cysZ (Sulfate transporter CysZ), Escherichia coli [P0A6J3]

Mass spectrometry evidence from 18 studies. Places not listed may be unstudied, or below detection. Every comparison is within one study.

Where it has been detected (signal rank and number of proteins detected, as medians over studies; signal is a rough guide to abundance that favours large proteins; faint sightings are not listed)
  cultured cells	rank 1200 of 2100 (12 studies, middle half 950 to 1300)
  cultured cells (Escherichia coli with Escherichia virus T7)	rank 1800 of 2700 (1 study)

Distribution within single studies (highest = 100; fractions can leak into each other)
  fractions of cultured cells: membrane vesicles, gradient fraction 4 100, membrane vesicles, gradient fraction 3 81, membrane vesicles, gradient fraction 5 81, membrane vesicles, gradient fraction 6 61, down to membrane vesicles 29
  fractions of cultured cells: Tris/Triton X-100-soluble fraction 100, Tris/SDS-soluble fraction 15

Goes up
  nitroxoline-resistant mutant M1 vs wild type, in Escherichia coli ATCC 25922 grown to early stationary phase in Mueller-Hinton broth: 1.7x (n=4)
  tusA deletion vs wild type, in Escherichia coli BW25113 cells grown anaerobically in LB with nitrate: 1.6x (n=3)

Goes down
  fur ryhB double deletion vs wild type, anaerobic growth, in uropathogenic Escherichia coli CFT073 cells grown in MOPS glucose minimal medium: 2.4x (n=3)
  aerobic vs anaerobic growth, wild type, in Escherichia coli K-12 MG1655 cells grown in MOPS glucose minimal medium: 1.9x (n=3)

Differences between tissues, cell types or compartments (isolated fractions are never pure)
  Tris/Triton X-100-soluble fraction vs Tris-soluble fraction, in Escherichia coli K-12 MG1655 cells grown in LB to early stationary phase: quantified only in Triton-soluble (n=3)